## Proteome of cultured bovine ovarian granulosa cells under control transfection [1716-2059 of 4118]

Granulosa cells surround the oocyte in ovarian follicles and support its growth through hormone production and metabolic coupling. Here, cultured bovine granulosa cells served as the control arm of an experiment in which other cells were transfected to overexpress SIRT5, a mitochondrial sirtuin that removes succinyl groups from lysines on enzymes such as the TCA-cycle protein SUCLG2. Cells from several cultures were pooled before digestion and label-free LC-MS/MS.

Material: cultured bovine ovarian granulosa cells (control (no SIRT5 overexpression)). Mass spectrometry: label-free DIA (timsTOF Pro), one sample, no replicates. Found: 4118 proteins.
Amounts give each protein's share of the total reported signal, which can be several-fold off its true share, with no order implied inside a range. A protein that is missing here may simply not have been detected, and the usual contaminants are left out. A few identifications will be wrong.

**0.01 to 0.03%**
gene name,name
A0A3Q1LV05,
A0A3Q1M913,
A0A3Q1MLE7,
A0A3Q1MUM2,
A0A3Q1N329,
ACOX1,Acyl-coenzyme A oxidase
ACSL3,long-chain-fatty-acid--CoA ligase
ACY1,N-acyl-aliphatic-L-amino acid amidohydrolase
ANKFY1,Rabankyrin-5
ANXA8,Annexin A8
APPL1,DCC-interacting protein 13-alpha
ARPC5,Actin-related protein 2/3 complex subunit 5
ATP6V0D1,V-type proton ATPase subunit d 1
BCCIP,BRCA2 and CDKN1A-interacting protein
BPNT1,"3'(2'),5'-bisphosphate nucleotidase 1"
BRIX1,Ribosome biogenesis protein BRX1 homolog
BTF3L4,Transcription factor BTF3 homolog 4
CAPRIN1,Caprin-1
CASK,Peripheral plasma membrane protein CASK
CD2AP,CD2 associated protein
CD46,Membrane cofactor protein
CD81,CD81 antigen
CD99,CD99 molecule
CEBPZ,CCAAT/enhancer-binding protein zeta
CHPF,Hexosyltransferase
CISD1,CDGSH iron-sulfur domain-containing protein 1
CNOT3,CCR4-NOT transcription complex subunit 3
COL11A1,Collagen type XI alpha 1 chain
COMT,Catechol O-methyltransferase
COPE,Coatomer subunit epsilon
CPSF3,Cleavage and polyadenylation specificity factor subunit 3
CSAD,Cysteine sulfinic acid decarboxylase
CUL3,Cullin-3
DCPS,m7GpppX diphosphatase
DDI2,DNA damage inducible 1 homolog 2
DDT,D-dopachrome decarboxylase
DERL2,Derlin
DHX29,ATP-dependent RNA helicase DHX29
DTNBP1,Dysbindin
DYNC1LI2,Dynein light intermediate chain
EIF2AK2,"Interferon-induced, double-stranded RNA-activated protein kinase"
EIF2B5,Translation initiation factor eIF2B subunit epsilon
EIF4G3,Eukaryotic translation initiation factor 4 gamma 3
ELP1,Elongator complex protein 1
ENO2,phosphopyruvate hydratase
EPN1,Epsin 1
EXOC2,Exocyst complex component 2
F1MMR8,
F1MR86,
F1MUT0,
F1MWH2,
F1MZU1,
FAHD2A/FAHD2B,"Oxaloacetate tautomerase FAHD2A, mitochondrial"
FUT8,"Alpha-(1,6)-fucosyltransferase"
FZD1,Frizzled-1
GALNT16,Polypeptide N-acetylgalactosaminyltransferase
GJA1,Gap junction alpha-1 protein
GLS,glutaminase
GMPR2,GMP reductase 2
GOLGA2,Golgin A2
GPX4,Phospholipid hydroperoxide glutathione peroxidase
GSTA1,Glutathione S-transferase A1
GUK1,Guanylate kinase
HCFC1,Host cell factor 1
HIP1R,Huntingtin-interacting protein 1-related protein
HNRNPUL1,HNRNPUL1 protein
HSPA14,Heat shock 70 kDa protein 14
IFI30,Gamma-interferon-inducible lysosomal thiol reductase
IMPDH2,Inosine-5'-monophosphate dehydrogenase 2
ISCU,Iron-sulfur cluster assembly enzyme ISCU
IST1,IST1 homolog
KBTBD8,Kelch repeat and BTB domain containing 8
KIFBP,KIF-binding protein
KRAS,"KRAS proto-onco, GTPase"
LAMC1,Laminin subunit gamma-1
LAMTOR2,Ragulator complex protein LAMTOR2
LAMTOR3,Ragulator complex protein LAMTOR3
LARS2,leucine--tRNA ligase
LMO7,LIM domain 7
LUC7L,Luc7-like protein
MACROD1,ADP-ribose glycohydrolase MACROD1
MAPRE3,Microtubule-associated protein RP/EB family member 3
MCAT,"Malonyl-CoA-acyl carrier protein transacylase, mitochondrial"
MCM7,DNA replication licensing factor MCM7
MCU,Calcium uniporter protein
METAP1,Methionine aminopeptidase 1
METAP2,Methionine aminopeptidase 2
MLEC,Malectin
MMS19,MMS19 nucleotide excision repair protein homolog
MMUT,"Methylmalonyl-CoA mutase, mitochondrial"
MRPL24,Large ribosomal subunit protein uL24m
MRPL4,Large ribosomal subunit protein uL4m
MRPL48,Large ribosomal subunit protein mL48
MRPS27,Small ribosomal subunit protein mS27
MRPS30,Large ribosomal subunit protein mL65
MRPS7,Small ribosomal subunit protein uS7m
MSMO1,SC4MOL protein
MT-ATP8,ATP synthase F(0) complex subunit 8
MT-ND2,NADH-ubiquinone oxidoreductase chain 2
MTA2,Metastasis associated 1 family member 2
MTHFD1L,"Monofunctional C1-tetrahydrofolate synthase, mitochondrial"
MTMR9,Myotubularin-related protein 9
NAA10,N-alpha-acetyltransferase 10
NAE1,NEDD8-activating enzyme E1 regulatory subunit
NDRG3,Protein NDRG3
NEU1,Sialidase-1
NIFK,MKI67 FHA domain-interacting nucleolar phosphoprotein
NOP58,Nucleolar protein 58
NPEPL1,Probable aminopeptidase NPEPL1
NPLOC4,"NPL4 homolog, ubiquitin recognition factor"
NSA2,Ribosome biogenesis protein NSA2 homolog
NSUN2,tRNA (cytosine(34)-C(5))-methyltransferase
NUDT13,NAD(+) diphosphatase
NUFIP2,Nuclear FMR1 interacting protein 2
NUP155,Nuclear pore complex protein Nup155
NUP93,Nuclear pore complex protein Nup93
PARP14,Poly [ADP-ribose] polymerase
PAWR,Pro-apoptotic WT1 regulator
PBXIP1,Pre-B-cell leukemia transcription factor-interacting protein 1
PDAP1,PDGFA associated protein 1
PDCD6,Programmed cell death 6
PDXK,Pyridoxal kinase
PEX14,Peroxisomal membrane protein PEX14
PGS1,"CDP-diacylglycerol--glycerol-3-phosphate 3-phosphatidyltransferase, mitochondrial"
PHPT1,14 kDa phosphohistidine phosphatase
PKN2,Serine/threonine-protein kinase N2
PMM2,Phosphomannomutase 2
PNPO,Pyridoxine-5'-phosphate oxidase
PON2,Serum paraoxonase/arylesterase 2
PRKACB,cAMP-dependent protein kinase catalytic subunit beta
PRKAR2B,cAMP-dependent protein kinase type II-beta regulatory subunit
PRMT5,Protein arginine N-methyltransferase 5
PRRC2C,Proline rich coiled-coil 2C
PTGES2,Prostaglandin E synthase 2
PURB,Purine rich element binding protein B
Q2KHV9,Uncharacterized protein KIAA2013 homolog
QDPR,Dihydropteridine reductase
QKI,KH domain-containing RNA-binding protein QKI
RAB35,Ras-related protein Rab-35
RAB3GAP1,Rab3 GTPase-activating protein catalytic subunit
RAB3GAP2,RAB3 GTPase activating non-catalytic protein subunit 2
RAB6A,"RAB6A, member RAS onco family"
RASSF4,Ras association domain family member 4
RBM45,RNA-binding protein 45
RELCH,"RAB11 binding and LisH domain, coiled-coil and HEAT repeat containing"
RNASEH2C,Ribonuclease H2 subunit C
RRAS2,RAS related 2
SACS,Sacsin
SAR1A,Small COPII coat GTPase SAR1A
SBDS,Ribosome maturation protein SBDS
SCD5,Stearoyl-CoA desaturase 5
SCFD2,Sec1 family domain containing 2
SEC62,Translocation protein SEC62
SEC63,"SEC63 homolog, protein translocation regulator"
SEPTIN10,Septin-10
SHTN1,Shootin-1
SKIC8,Superkiller complex protein 8
SLC12A4,Solute carrier family 12 member 4
SMARCC2,"SWI/SNF related, matrix associated, actin dependent regulator of chromatin subfamily c member 2"
SNX17,Sorting nexin-17
SPCS1,Signal peptidase complex subunit 1
SRM,Spermidine synthase
SRRM1,Serine/arginine repetitive matrix protein 1
STAU1,Double-stranded RNA-binding protein Staufen homolog 1
STK3,Serine/threonine-protein kinase 3
STX2,Syntaxin 2
SYVN1,E3 ubiquitin-protein ligase synoviolin
TBC1D15,TBC1 domain family member 15
TES,Testin
TFAM,"Transcription factor A, mitochondrial"
TJP1,Zona occludens protein 1
TM9SF4,Transmembrane 9 superfamily member 4
TMED4,Transmembrane p24 trafficking protein 4
TMX4,TMX4 protein
TOR1AIP2,TOR1AIP2 protein
TPD52L2,TPD52 like 2
TRAPPC4,Trafficking protein particle complex subunit 4
TSC22D4,TSC22 domain family member 4
UBE2H,Ubiquitin-conjugating enzyme E2 H
UBE2O,(E3-independent) E2 ubiquitin-conjugating enzyme
UBFD1,Ubiquitin domain-containing protein UBFD1
UFC1,Ubiquitin-fold modifier-conjugating enzyme 1
UMPS,Uridine 5'-monophosphate synthase
UNC45A,Protein unc-45 homolog A
VPS16,Vacuolar protein sorting-associated protein 16 homolog
YTHDF3,YTH domain-containing family protein
ZC3H15,Zinc finger CCCH domain-containing protein 15

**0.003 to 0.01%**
gene name,description
A0A3Q1LYQ7,
A0A3Q1MKY2,
ABHD11,sn-1-specific diacylglycerol lipase ABHD11
ABI1,Abl interactor 1
ACACA,Acetyl-CoA carboxylase 1
ACAD9,"Complex I assembly factor ACAD9, mitochondrial"
ACSS2,Propionate--CoA ligase
ADSL,Adenylosuccinate lyase
AKT1S1,AKT1 substrate 1
ALDH5A1,Succinate-semialdehyde dehydrogenase
ANP32B,Acidic leucine-rich nuclear phosphoprotein 32 family member B
AP3S1,AP-3 complex subunit sigma-1
ARAF,Metalloproteinase inhibitor 1
ARIH2,RBR-type E3 ubiquitin transferase
ARL2,ADP-ribosylation factor-like protein 2
ATP6V1H,V-type proton ATPase subunit H
ATP7A,Copper-transporting ATPase 1
B2M,Beta-2-microglobulin
B3GLCT,"Beta-1,3-glucosyltransferase"
BPNT2,"Golgi-resident adenosine 3',5'-bisphosphate 3'-phosphatase"
CCDC124,Coiled-coil domain-containing protein 124
CCDC22,Coiled-coil domain-containing protein 22
CCN2,CCN family member 2
CLCN5,Chloride channel protein
CLPP,"ATP-dependent Clp protease proteolytic subunit, mitochondrial"
CLPX,"ATP-dependent clpX-like chaperone, mitochondrial"
CNP,"2',3'-cyclic-nucleotide 3'-phosphodiesterase"
COG4,Conserved oligomeric Golgi complex subunit 4
COG6,Conserved oligomeric Golgi complex subunit 6
COPS8,COP9 signalosome complex subunit 8
CPSF2,Cleavage and polyadenylation specificity factor subunit 2
CPT1A,carnitine O-palmitoyltransferase
DDX50,RNA helicase
DDX54,ATP-dependent RNA helicase DDX54
DHX36,ATP-dependent DNA/RNA helicase DHX36
DNAJC11,DnaJ homolog subfamily C member 11
DPP9,dipeptidyl-peptidase IV
DST,Dystonin
DYM,Dymeclin
E1B7G5,
E1B970,
EBP,EBP cholestenol delta-isomerase
ECE1,Endothelin-converting enzyme 1
EMC2,ER membrane protein complex subunit 2
ENPP1,Ectonucleotide pyrophosphatase/phosphodiesterase family member 1
EXOC1,Exocyst complex component 1
F1MT37,
F2Z4J7,
F6QXG7,
FAM162A,Protein FAM162A
FARP1,"FERM, ARHGEF and pleckstrin domain-containing protein 1"
FDPS,Farnesyl pyrophosphate synthase
GAA,Lysosomal alpha-glucosidase
GABARAPL2,Gamma-aminobutyric acid receptor-associated protein-like 2
GOLGA4,Golgin A4
GSK3B,Glycogen synthase kinase-3 beta
GSS,Glutathione synthetase
GSTA4,Glutathione S-transferase A4
HBS1L,HBS1-like protein
HDAC1,Histone deacetylase 1
HDHD2,Haloacid dehalogenase-like hydrolase domain-containing protein 2
HIKESHI,Protein Hikeshi
HS1BP3,HCLS1-binding protein 3
IGBP1,IGBP1 protein
IKBKB,Inhibitor of nuclear factor kappa-B kinase subunit beta
IRGQ,Immunity related GTPase Q
ITPR1,"Inositol 1,4,5-trisphosphate receptor"
KDELR3,ER lumen protein-retaining receptor
KLC2,Kinesin light chain
LAMA1,Basement membrane-specific heparan sulfate proteoglycan core protein
LAMTOR5,Ragulator complex protein LAMTOR5
LOC112447087,Phosphoglycerate mutase
LRCH3,Leucine rich repeats and calponin homology domain containing 3
LUC7L3,Luc7-like protein 3
MAL2,Protein MAL2
MAPKAPK3,MAP kinase-activated protein kinase 3
MCM2,DNA replication licensing factor MCM2
MCM5,DNA replication licensing factor MCM5
MCM6,DNA replication licensing factor MCM6
MFN1,Mitofusin 1
MSI2,Musashi RNA binding protein 2
MYEF2,Myelin expression factor 2
NEDD8,Ubiquitin-like protein NEDD8
NQO2,Ribosyldihydronicotinamide dehydrogenase [quinone]
NSFL1C,NSFL1 cofactor p47
NSMAF,Neutral sphingomyelinase activation associated factor
NUP160,Nucleoporin 160
OSBP,Oxysterol-binding protein
p97bcnt2,Bucentaur-2
PAAF1,Proteasomal ATPase-associated factor 1
PACSIN2,Protein kinase C and casein kinase substrate in neurons 2
PAFAH1B3,Platelet-activating factor acetylhydrolase IB subunit alpha1
PFN2,Profilin-2
PI4KB,Phosphatidylinositol 4-kinase beta
PLCD1,"1-phosphatidylinositol 4,5-bisphosphate phosphodiesterase delta-1"
PLCXD3,PI-PLC X domain-containing protein 3
PLEKHO2,Pleckstrin homology domain-containing family O member 2
POFUT1,GDP-fucose protein O-fucosyltransferase 1
POLR2B,DNA-directed RNA polymerase II subunit RPB2
PPIH,Peptidyl-prolyl cis-trans isomerase H
PPIL1,Peptidyl-prolyl cis-trans isomerase-like 1
PPP2R1B,Protein phosphatase 2 scaffold subunit Abeta
PPP3R1,Calcineurin subunit B type 1
PPT2,Lysosomal thioesterase PPT2
PRAG1,"PEAK1 related, kinase-activating pseudokinase 1"
PRKAA1,5'-AMP-activated protein kinase catalytic subunit alpha-1
PRKCD,Protein kinase C delta type
PRP4K,Serine/threonine-protein kinase PRP4 homolog
PTGIS,Prostacyclin synthase
PTK2,Focal adhesion kinase 1
PYGB,"Glycogen phosphorylase, brain form"
RAB11FIP5,Rab11 family-interacting protein 5
RAB21,Ras-related protein Rab-21
RALBP1,RalA-binding protein 1
RELA,NF-kappaB transcription factor p65 subunit
RETREG3,Reticulophagy regulator family member 3
REXO2,"Oligoribonuclease, mitochondrial"
RPL7L1,Ribosomal protein L7 like 1
S100A16,Protein S100-A16
SACM1L,Phosphatidylinositol-3-phosphatase SAC1
SAE1,SUMO-activating enzyme subunit 1
SCPEP1,Carboxypeptidase
SELENOF,Selenoprotein F
SF3A2,Splicing factor 3A subunit 2
SH3GLB2,Endophilin-B2
SLC35B1,Solute carrier family 35 member B1
SLC35B2,Adenosine 3'-phospho 5'-phosphosulfate transporter 1
SNRPD1,Small nuclear ribonucleoprotein Sm D1
SRI,Sorcin
SRSF11,"Splicing factor, arginine/serine-rich 11"
SRSF2,Serine/arginine-rich splicing factor 2
STK10,Serine/threonine-protein kinase 10
STRN,Striatin
STX18,Syntaxin-18
STX7,Syntaxin-7
TATDN1,Deoxyribonuclease TATDN1
TBC1D4,TBC1 domain family member 4
TBC1D8B,TBC1 domain family member 8B
TBCA,Tubulin-specific chaperone A
TBCB,Tubulin-folding cofactor B
THBS2,Thrombospondin-2
TIMM8A,Mitochondrial import inner membrane translocase subunit Tim8 A
TM7SF2,Delta(14)-sterol reductase TM7SF2
TMEM126A,Transmembrane protein 126A
TMEM87A,TMEM87A protein
TNPO2,Transportin 2
TOM1L2,Target of myb1 like 2 membrane trafficking protein
TPK1,Thiamine pyrophosphokinase 1
TWF2,TWF2 protein
UBA3,NEDD8-activating enzyme E1 catalytic subunit
UQCRH,"Cytochrome b-c1 complex subunit 6, mitochondrial"
VCPIP1,Deubiquitinating protein VCPIP1
VRK1,Serine/threonine-protein kinase VRK1
WASL,Actin nucleation-promoting factor WASL
WDR75,WD repeat-containing protein 75
XPO7,XPO7 protein
YARS2,Tyrosine--tRNA ligase